Protein changes in human SW480 colorectal cancer cells 48 h after miR-195-5p mimic transfection

SW480 colorectal cancer cells were transfected with a synthetic mimic of miR-195-5p and compared with cells given a control mimic, cel-miR-39-3p, a nematode microRNA with no human targets. Total protein was analysed 48 h later. miR-195-5p is a member of the miR-15/107 family and is frequently reduced in colorectal tumours. SW480 is a microsatellite-stable line with mutant p53.

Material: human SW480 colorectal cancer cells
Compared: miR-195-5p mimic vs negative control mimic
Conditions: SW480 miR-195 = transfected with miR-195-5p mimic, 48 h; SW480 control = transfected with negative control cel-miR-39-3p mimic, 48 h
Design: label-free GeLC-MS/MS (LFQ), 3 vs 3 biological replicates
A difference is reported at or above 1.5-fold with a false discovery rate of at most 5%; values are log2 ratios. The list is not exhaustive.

Of 2615 proteins compared, 1 was higher and 1 lower in “SW480 miR-195” than in “SW480 control”.

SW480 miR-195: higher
Gene name	Accession	Name	Log2 ratio	Replicates agreeing
DSP	P15924	Desmoplakin	+0.7	3/3

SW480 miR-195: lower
Symbol	Protein id	Protein	Log2 ratio	Replicates agreeing
ANLN	Q9NQW6	Anillin	-1.2	3/3

Very few proteins shift in this line. Anillin, a cytokinesis protein, is lower and desmoplakin is higher.